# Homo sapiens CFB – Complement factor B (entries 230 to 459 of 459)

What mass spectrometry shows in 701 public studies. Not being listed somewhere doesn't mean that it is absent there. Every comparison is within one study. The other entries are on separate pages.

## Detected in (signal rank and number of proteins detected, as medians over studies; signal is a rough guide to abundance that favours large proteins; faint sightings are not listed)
colon goblet cells; no. 3600 of 6800 (1 study)
perirhinal cortex; no. 3100 of 4900 (1 study)
Ewing sarcoma xenograft tumors (Homo sapiens with Mus musculus); no. 3300 of 5600 (1 study)
Huh7 xenograft tumor (Homo sapiens with Mus musculus); no. 3000 of 4400 (1 study)
K562 cells; no. 3800 of 6700 (2 studies, 3300 to 4300)
VL-17A cells; no. 3900 of 6100 (1 study)
BT-549 cells; no. 4400 of 7200 (2 studies, 3900 to 4900)
pericytes (Homo sapiens with Severe acute respiratory syndrome coronavirus 2); no. 4200 of 6500 (1 study)
pericytes (Homo sapiens with Human immunodeficiency virus 1 with Severe acute respiratory syndrome coronavirus 2); no. 4200 of 6500 (1 study)
MDA-MB-468 cells; no. 5600 of 11000 (1 study)
gastric cancer cell lines; no. 4600 of 7500 (1 study)
transplanted colon organoids; no. 4400 of 6700 (1 study)
pericytes; no. 4400 of 6500 (1 study)
A549 cells; no. 4800 of 7500 (1 study)
skin organoid epidermis; no. 4800 of 7100 (1 study)
microglia; no. 5100 of 7200 (1 study)

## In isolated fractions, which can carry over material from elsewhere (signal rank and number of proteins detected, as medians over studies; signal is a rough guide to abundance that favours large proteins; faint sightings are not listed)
bronchial epithelial cells, mucus; no. 6 of 4000 (1 study)
nasal epithelial cells, mucus; no. 11 of 4000 (1 study)
ascites, depleted of abundant proteins; no. 4 of 420 (1 study)
blood serum, pH 11 aqueous phase fraction; no. 3 of 180 (1 study)
synovial fluid, depleted of abundant proteins; no. 5 of 350 (1 study)
blood plasma, depleted of abundant proteins (Homo sapiens with Salmonella enterica); no. 7 of 350 (1 study)
blood, depleted of abundant proteins; no. 11 of 710 (1 study)
bronchial epithelial cells, apical secretome; no. 10 of 500 (1 study)
pericardial fluid, depleted of abundant proteins; no. 9 of 380 (1 study)
cerebrospinal fluid, bead-enriched fraction; no. 17 of 880 (1 study)
amniotic fluid, depleted of abundant proteins (Homo sapiens with Human cytomegalovirus); no. 19 of 960 (1 study)
HBEC34-KT cells, culture medium; no. 46 of 5000 (1 study)
aqueous humor, depleted of abundant proteins; no. 15 of 530 (1 study)
blood serum, pH 7 aqueous phase fraction; no. 9 of 170 (1 study)
kidney machine perfusate, depleted of abundant proteins; no. 17 of 600 (1 study)
blood serum, depleted of abundant proteins; no. 14 of 430 (18 studies, middle half 11 to 22)
bronchoalveolar lavage fluid, depleted of abundant proteins; no. 25 of 1200 (2 studies, 10 to 40)
adipose-derived mesenchymal stem cells, culture medium; no. 12 of 270 (1 study)
blood plasma, depleted of abundant proteins; no. 16 of 420 (37 studies, middle half 11 to 27)
cerebrospinal fluid, depleted of abundant proteins; no. 24 of 750 (3 studies, 17 to 50)
wound fluid, peptide fraction (<30 kDa filtrate); no. 26 of 840 (1 study)
HepG2 cells, culture medium; no. 32 of 1100 (1 study)
vitreous humor, depleted of abundant proteins; no. 15 of 210 (1 study)
HepaRG cells, culture medium; no. 17 of 260 (1 study)
HCC4011 cells, culture medium; no. 35 of 850 (1 study)
blood plasma, bead-enriched proteins; no. 19 of 240 (1 study)
blood plasma, extracellular vesicles (Homo sapiens with Leishmania infantum); no. 22 of 300 (1 study)
blood serum, extracellular vesicles (Homo sapiens with Mycobacterium tuberculosis); no. 27 of 390 (1 study)
cerebral organoids, extracellular vesicles; no. 51 of 1300 (1 study)
primary hepatocytes, culture medium; no. 49 of 870 (1 study)
leukocyte- and platelet-rich fibrin, culture medium; no. 51 of 900 (1 study)
cerebrospinal fluid, extracellular vesicles; no. 66 of 1300 (1 study)
aorta, heparin cation exchange peak; no. 84 of 1900 (1 study)
skin, cellular extract; no. 75 of 1500 (1 study)
platelets, secretome; no. 87 of 1900 (1 study)
PC-3 cells, extracellular vesicles; no. 120 of 3600 (1 study)
hemodialysis filter membrane eluate, eluate; no. 74 of 1000 (1 study)
blood serum, pH 3 aqueous phase fraction; no. 26 of 130 (1 study)
MDA-MB-468 cells, culture medium; no. 110 of 2400 (1 study)
platelet-rich fibrin bioink secretome, secretome; no. 29 of 130 (1 study)
blood serum, pH 11 detergent phase fraction; no. 32 of 160 (1 study)
iPSC-derived cardiomyocytes, culture medium; no. 110 of 1500 (1 study)
AsPC-1 cells, culture medium; no. 100 of 1300 (1 study)
blood serum, extracellular vesicles; no. 70 of 580 (2 studies, 31 to 110)
breast fibroblasts, extracellular vesicles; no. 100 of 1100 (1 study)
ascites, soluble fraction; no. 59 of 380 (1 study)
cord blood plasma, depleted of abundant proteins; no. 36 of 140 (1 study)
articular cartilage explants, culture medium; no. 66 of 460 (1 study)
adipose-derived mesenchymal stromal cells, culture medium; no. 97 of 860 (3 studies, 27 to 1200)
blood plasma, extracellular vesicles; no. 94 of 740 (11 studies, middle half 64 to 160)
fibroblasts, culture medium; no. 140 of 1300 (1 study)
hippocampus, lysis buffer extract; no. 260 of 4300 (1 study)
colorectal cancer organoids, culture medium; no. 240 of 3700 (1 study)
SUIT-2 cells, culture medium; no. 190 of 1900 (1 study)
aortic valve, core matrisome extract; no. 120 of 740 (1 study)
H1975 cells, culture medium; no. 150 of 1200 (1 study)
HPDE cells, culture medium; no. 200 of 2000 (1 study)
ASC52telo cells, extracellular vesicles; no. 280 of 3700 (1 study)
placenta, culture medium; no. 100 of 490 (1 study)
blood plasma, perchloric acid-soluble fraction; no. 120 of 660 (1 study)
atherosclerotic plaque, culture medium; no. 110 of 470 (1 study)
saliva, extracellular vesicles; no. 170 of 1100 (1 study)
iPSC-derived astrocytes, culture medium; no. 290 of 3100 (1 study)
aorta, whole extract; no. 180 of 1200 (1 study)
HCC4006 cells, culture medium; no. 150 of 850 (1 study)
ascites, extracellular vesicles; no. 220 of 1600 (2 studies, 160 to 280)
adipose-derived stem cells, culture medium; no. 150 of 700 (1 study)
WI-26 fibroblasts, culture medium; no. 250 of 2000 (1 study)
HT-29 cells, culture medium; no. 260 of 2200 (1 study)
urine, extracellular vesicles; no. 220 of 1400 (4 studies, 120 to 460)
dermis, salt-extractable matrix; no. 150 of 640 (1 study)
osteochondral explant culture medium, culture medium; no. 120 of 450 (1 study)
MDA-MB-231 cells, extracellular vesicles; no. 240 of 1500 (2 studies, 150 to 340)
pancreatic ductal adenocarcinoma cells, secretome; no. 360 of 3100 (1 study)
LNCaP cells, extracellular vesicles; no. 410 of 3800 (1 study)
H3255 cells, culture medium; no. 190 of 840 (1 study)
A431 cells, culture medium; no. 240 of 1100 (1 study)
mesenchymal stromal cells, extracellular vesicles; no. 330 of 2200 (1 study)
carotid atherosclerotic plaque, extracellular vesicles; no. 230 of 980 (2 studies, 170 to 290)
MDA-MB-231 cells, culture medium; no. 400 of 2800 (2 studies, 180 to 620)
amniotic mesenchymal stem cells, culture medium; no. 240 of 970 (1 study)
lung, soluble fraction; no. 370 of 2300 (1 study)
keratinocytes, culture medium; no. 290 of 1400 (2 studies, 130 to 460)
retina, lysis buffer extract; no. 530 of 4400 (1 study)
bone marrow mesenchymal stromal cells, culture medium; no. 350 of 1900 (1 study)
colorectal cancer cell lines, culture medium; no. 520 of 4100 (1 study)
hippocampus, RIPA buffer extract; no. 540 of 4200 (1 study)
HNSCC cell lines, culture medium; no. 460 of 3000 (1 study)
Caco-2 cells, culture medium; no. 400 of 2100 (2 studies, 220 to 580)
induced pluripotent stem cells, culture medium; no. 350 of 1600 (1 study)
H2228 cells, culture medium; no. 330 of 1300 (1 study)
dental pulp stem cells, culture medium; no. 440 of 2300 (1 study)
LS1034 cells, culture medium; no. 700 of 5700 (1 study)
stem cells from human exfoliated deciduous teeth, culture medium; no. 450 of 2100 (1 study)
aorta, anion exchange late peak; no. 340 of 1200 (1 study)
breast adipose tissue, extracellular vesicles; no. 480 of 2300 (1 study)
MIA PaCa-2 cells, culture medium; no. 540 of 2500 (1 study)
3D bone model, culture medium; no. 540 of 2300 (1 study)
liver, microsomes; no. 710 of 3800 (1 study)
HT-29 cells, extracellular vesicles; no. 570 of 2300 (1 study)
pancreatic cancer cell lines, culture medium; no. 660 of 2900 (2 studies, 88 to 1200)
cancer-associated fibroblasts, culture medium; no. 870 of 4100 (1 study)
HCT116 cells, culture medium; no. 690 of 2400 (1 study)
angular gyrus, sarkosyl-insoluble fraction; no. 940 of 4000 (1 study)
liver, low-speed pellet; no. 900 of 3600 (1 study)
retina, RIPA buffer extract; no. 1100 of 4600 (1 study)
vascular smooth muscle cells, extracellular vesicles; no. 1100 of 3900 (1 study)
metastatic melanoma tissue, extracellular vesicles; no. 1600 of 6000 (1 study)

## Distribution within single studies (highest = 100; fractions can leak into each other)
upper aerodigestive tract cancer cell lines 100, pancreas cancer cell lines 88, biliary tract cancer cell lines 53, breast cancer cell lines 36, down to endometrium cancer cell lines 8
BT-549 cells 100, HCC1937 cells 85, MDA-MB-231 cells 57, MDA-MB-468 cells 46, down to HCC2157 cells 25
hepatocytes 100, Kupffer cells 7
NCI-H1975 cells culture medium 100, NCI-H23 cells culture medium 6, NCI-H1437 cells culture medium 4
fractions of blood plasma: depleted of abundant proteins 100, extracellular vesicles 44, whole 40
blood plasma 100, dermal interstitial fluid 59, red blood cells 1
fractions of aorta: whole extract 100, anion exchange early peak 35, anion exchange late peak 32
fractions of aorta: heparin cation exchange peak 100, whole extract 34, anion exchange late peak 8

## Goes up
influenza A virus infection (18 h) vs mock, in human A549 cells: 1.7-fold (n=3)
wild-type IFN-beta 10x vs mock, in human A549 lung epithelial cells carrying an ISG15-promoter Renilla reporter (AIR cells): quantified only in WT IFNb 10x (n=3)
IFN-beta deltaS13 1x vs mock, in human A549 lung epithelial cells carrying an ISG15-promoter Renilla reporter (AIR cells): quantified only in dS13 IFNb 1x (n=3)
IFN-beta deltaS13 10x vs mock, in human A549 lung epithelial cells carrying an ISG15-promoter Renilla reporter (AIR cells): quantified only in dS13 IFNb 10x (n=3)
nsp15 H235A EndoU mutant vs wild-type SARS-CoV-2 (72 h), in human stem cell-derived lung alveolar type II epithelial cells: 3.4-fold (n=3)
nsp15 K290A EndoU mutant vs wild-type SARS-CoV-2 (72 h), in human stem cell-derived lung alveolar type II epithelial cells: 4-fold (n=3)
about 31-33 weeks vs about 20 weeks of gestation, in albumin-depleted amniotic fluid from pregnant women: 1.4-fold (n=7)
term vs second trimester gestation, in extracellular vesicles isolated from human amniotic fluid: 2.6-fold (n=6)
inflammatory cytokines (TNF-alpha, IL-6, sIL-6R) vs untreated, in culture medium of human articular cartilage explants: 9.8-fold (n=3, technical repeats)
Crohn's disease affected area vs control, in ascending colon biopsies from pediatric patients: 3.8-fold (n=32)
ulcerative colitis affected area vs control, in ascending colon biopsies from pediatric patients: 2.1-fold (n=30)
IFN-gamma vs untreated, in concentrated conditioned medium of human bone marrow-derived multipotent stromal cells cultured in serum-free medium: 3.3-fold (n=4)
TNFa-mix vs untreated, in human Caco-2 cells: 27-fold (n=6)
interferon gamma vs untreated, in cultured human cardiac endothelial cells: quantified only in Cardiac IFNγ (n=3)
subarachnoid hemorrhage vs control, in cerebrospinal fluid from human patients: 2-fold (n=4)
colorectal cancer vs adenoma, in colorectal carcinoma tissue vs colorectal adenoma tissue: 1.7-fold (n=30)
wild-type anastellin (30 µM, 24 h) vs untreated, in conditioned basal media from primary human coronary artery smooth muscle cells: quantified only in wild-type anastellin (n=3)
L37AY40A mutant anastellin (30 µM, 24 h) vs untreated, in conditioned basal media from primary human coronary artery smooth muscle cells: quantified only in mutant anastellin (n=3)
FBL knockdown vs scrambled control, 96 h, in cultured human cells: 1.8-fold (n=3)
STM METTL3 inhibitor vs DMSO, in secreted proteins in conditioned medium of cultured human cells: 2.2-fold (n=4)
normal human serum vs heat-inactivated human serum, in purified Chlamydia trachomatis L2 elementary bodies after incubation with human serum: quantified only in normal serum (n=3)
Barrett's esophagus vs normal esophagus, in esophageal biopsies from humans: 2.4-fold (n=5)
eosinophilic esophagitis vs healthy control, in esophageal epithelial biopsies from adults: 1.7-fold (n=10)
invasive carcinoma vs FOXJ1-negative epithelium, in laser-microdissected epithelial cells from human fallopian tube lesions and high-grade serous carcinoma: 2.6-fold (n=6)
differentiated glioma cells vs glioma stem-like cells, in conditioned medium of patient-derived human glioblastoma cell lines MGG4, MGG6 and MGG8: 13-fold (n=3)
IL-1β vs vehicle control, in culture medium of human HaCaT keratinocytes: 34-fold (n=5)
day 7 vs day 0 of differentiation, in human imBMEP-A immortalized bone marrow erythroid progenitor cells: 9.2-fold (n=8)
induced hepatocytes vs iPSCs, both control, in induced hepatocytes differentiated from human iPSCs in culture vs human induced pluripotent stem cells: quantified only in iHep control (n=5)
day 11 of differentiation vs day 0 iPSCs, in human Ff-I01 iPSCs differentiated into hepatocyte-like cells in 2D culture: 2.2-fold (n=3)
day 13 of differentiation vs day 0 iPSCs, in human Ff-I01 iPSCs differentiated into hepatocyte-like cells in 2D culture: 2.3-fold (n=3)
day 17 of differentiation vs day 0 iPSCs, in human Ff-I01 iPSCs differentiated into hepatocyte-like cells in 2D culture: 33-fold (n=2)
day 21 of differentiation vs day 0 iPSCs, in human Ff-I01 iPSCs differentiated into hepatocyte-like cells in 2D culture: 52-fold (n=3)
basal-out suspension culture vs Matrigel culture, both in differentiation medium for 6 days, in human jejunal enteroids derived from adult stem cells: 150-fold (n=4)
hepatocellular carcinoma vs intrahepatic cholangiocarcinoma on normal liver, in fresh-frozen tumour tissue from patients with liver or bile duct cancers: 3-fold (n=6)
differentiation time point 10 vs time point 1, in human iPSC-derived patterned motor neurons: 18-fold (n=2)
TGFb1 (20 ng/ml, 5 h) vs untreated, both with control siRNA, in conditioned medium of immortalized Duchenne muscular dystrophy human myotubes: 5.5-fold (n=3)
re-adherent cells vs spheroids, in human epithelial ovarian cancer cells: 2.1-fold (n=3)
ATG9A knockout vs sgGAL4 control, in human OVCAR-8 ovarian cancer cells: 2.7-fold (n=3)
acinar cell carcinoma vs normal, in formalin-fixed paraffin-embedded pancreas tissue from people: 2.5-fold (n=9)
pancreatoblastoma vs normal, in formalin-fixed paraffin-embedded pancreas tissue from people: 3.4-fold (n=9)
pancreatic ductal adenocarcinoma vs normal, in formalin-fixed paraffin-embedded pancreas tissue from people: 5.4-fold (n=9)
sotorasib (5 days) vs DMSO, in human pancreatic ductal adenocarcinoma cells: 2.9-fold (n=3)
sotorasib plus JWJ-01-306 vs sotorasib alone (5 days), in human pancreatic ductal adenocarcinoma cells: 1.6-fold (n=3)
IL-1β priming vs unprimed, in conditioned medium of placenta-derived mesenchymal stromal cells from human donors: 4.3-fold (n=3)
elexacaftor/tezacaftor/ivacaftor therapy (3 months) vs before therapy, in cystic fibrosis, in sputum of adults and adolescents: 1.9-fold (n=33)
primary ciliary dyskinesia vs cystic fibrosis before therapy, in sputum of adults and adolescents: 4.9-fold (n=29)
primary ciliary dyskinesia vs cystic fibrosis on elexacaftor/tezacaftor/ivacaftor therapy, in sputum of adults and adolescents: 2.3-fold (n=29)
ELX/TEZ/IVA treatment vs baseline before treatment, in sputum of people with cystic fibrosis: 2.2-fold (n=23)
CKD stage 3 vs healthy controls, in urine of adult people: 7.6-fold (n=6)
CKD stage 5 vs healthy controls, in urine of adult people: 27-fold (n=6)
CKD stage 5 vs CKD stage 1, in urine of adult people: 19-fold (n=9)
recipients 4 weeks after transplantation vs donors before transplantation, in urine of people in living kidney transplantation: 4.5-fold (n=23)
reconditioning with whole blood vs decellularized, in tissue-engineered human veins: 4.9-fold (n=15)
proliferative diabetic retinopathy vs idiopathic epiretinal membrane, in vitreous humor of patients undergoing vitrectomy, depleted of abundant proteins: 1.7-fold (n=4)
proliferative diabetic retinopathy vs age-related macular degeneration, in vitreous humor of patients undergoing vitrectomy, depleted of abundant proteins: 1.8-fold (n=3)

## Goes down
adrenocortical tumour vs normal adrenal tissue, in adrenal gland tissue from children: 2.3-fold (n=32)
7 days storage vs immediate processing, citrate tube, in large extracellular vesicles isolated from blood plasma of healthy adults: 11-fold (n=3)
CHIR99021 vs untreated, in concentrated conditioned medium of human bone marrow-derived multipotent stromal cells cultured in serum-free medium: 1.7-fold (n=4)
CHIR99021 plus IFN-gamma vs IFN-gamma alone, in concentrated conditioned medium of human bone marrow-derived multipotent stromal cells cultured in serum-free medium: 3.9-fold (n=4)
3D culture vs 2D culture, in human C3A hepatocellular carcinoma cells: 2.9-fold (n=3)
complicated lesion vs atheromatous plaque, in human carotid artery tissue: 4.5-fold (n=5)
1% blood spike-in vs no blood, in cerebrospinal fluid from human donors: 1.9-fold (n=4)
V8 protease (24 h) vs vehicle control, in culture medium of human HaCaT keratinocytes: 12-fold (n=5)
10 µM tebufenpyrad vs DMSO, 24 h, in differentiated human HepaRG liver cells: 1.9-fold (n=3)
5 µM tebufenpyrad (24 h) vs DMSO solvent control, in culture medium of differentiated human HepaRG cells: 2.9-fold (n=3)
10 µM tebufenpyrad (24 h) vs DMSO solvent control, in culture medium of differentiated human HepaRG cells: 8.9-fold (n=3)
10 µM tebufenpyrad vs DMSO solvent control, 4 h, in culture medium of differentiated human HepaRG cells: 2.3-fold (n=3)
10 µM tebufenpyrad vs DMSO solvent control, 8 h, in culture medium of differentiated human HepaRG cells: 1.8-fold (n=3)
10 µM tebufenpyrad vs DMSO solvent control, 24 h, in culture medium of differentiated human HepaRG cells: 3.8-fold (n=3)
MERS-CoV infection (24 h) vs mock, in human Huh7 hepatoma cells: 1.7-fold (n=3)
10 mM FAC vs untreated, in human Huh7 hepatoma cells: 1.5-fold (n=4)
1 mM FAC with copper vs untreated, in human Huh7 hepatoma cells: 2.5-fold (n=4)
10 mM FAC with copper vs untreated, in human Huh7 hepatoma cells: 2.2-fold (n=4)
1000 nM PTN vs untreated, in human iPSC-derived microglia-like cells: 2-fold (n=4)
TGF-β1 (48 h) vs untreated, in culture medium of human kidney PDGFRβ+ mesenchymal cells: 1.7-fold (n=3)
TGF-β1 (72 h) vs untreated, in culture medium of human kidney PDGFRβ+ mesenchymal cells: 2-fold (n=3)
TGF-β1 (96 h) vs untreated, in culture medium of human kidney PDGFRβ+ mesenchymal cells: 2.9-fold (n=3)
lung adenocarcinoma vs matched adjacent normal lung, in surgically resected lung tissue from lung adenocarcinoma patients: 1.5-fold (n=22)
lung tumor vs normal tumor-adjacent tissue, in lung tissue of non-small cell lung cancer patients: 1.6-fold (n=25)
TGF-β1 vs untreated, in conditioned medium of human LX-2 hepatic stellate cell line: 2.1-fold (n=4)
formalin-fixed paraffin-embedded vs fresh frozen preservation, in WHO grade I meningioma tumour tissue from patients: 2.3-fold (n=8)
extracellular ORF8 (48 h) vs mock, in human monocyte-derived M1 macrophages (M-CSF differentiated, then LPS and IFN-γ for 2 days): 1.5-fold (n=3)
prostate cancer (all five grades pooled) vs benign prostatic hyperplasia, in prostate tissue from men after radical prostatectomy: 2.3-fold (n=5)
psoriatic lesional skin vs healthy skin, in skin biopsies of human volunteers and psoriasis patients: 2.2-fold (n=5)
abrocitinib 4 weeks vs before treatment, lesional skin, in skin tape strips from adults with moderate-to-severe atopic dermatitis, abrocitinib arm: 2.1-fold (n=11)
100 mM ethanol for 48 h vs untreated, in human VL-17A cells (HepG2 derivative overexpressing alcohol dehydrogenase and CYP2E1): 2.1-fold (n=5)

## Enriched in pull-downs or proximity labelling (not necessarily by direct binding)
V5-CFB pull-down vs V5-EGFP pull-down, both after IFNα, in anti-V5 pull-downs from human A549 cells expressing doxycycline-induced V5-tagged proteins: quantified only in CFB IFN (n=3)

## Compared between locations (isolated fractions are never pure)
anion exchange late peak vs protein extract, in guanidine-HCl extracts of thoracic aortic aneurysm tissue from patients: 3.6-fold lower (n=3)
anion exchange early peak vs protein extract, in guanidine-HCl extracts of thoracic aortic aneurysm tissue from patients: 2.7-fold lower (n=3)
heparin cation exchange peak vs protein extract, in guanidine-HCl extracts of thoracic aortic aneurysm tissue from patients: 2.7-fold higher (n=4)
EV-rich SEC fraction vs bulk protein SEC fraction, in Homo sapiens ascites: 15-fold lower (n=12)
fibroblastic foci vs IPF alveoli, in laser-capture microdissected formalin-fixed lung tissue from humans: 10-fold higher (n=12)
KURAMOCHI vs OVSAHO cells, in Homo sapiens: quantified only in OVSAHO (n=6)
liver sinusoidal endothelial cells vs hepatocytes, in Homo sapiens: quantified only in Hepatocytes (n=3)
extracellular vesicle fraction vs soluble factor fraction, in serum-free conditioned medium of human MRC5 lung fibroblasts: 9.3-fold higher (n=5)
stroma vs tumor epithelium, in Homo sapiens: 8.7-fold higher (n=15)
red blood cells vs dermal interstitial fluid, in Homo sapiens: 510-fold lower (n=5)

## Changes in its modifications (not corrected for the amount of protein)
T677 phosphorylation (P00751): GLP-1 (100 nM) vs buffer with 10 mM glucose, in human pancreatic islets from an organ donor: 2.3-fold higher (n=4)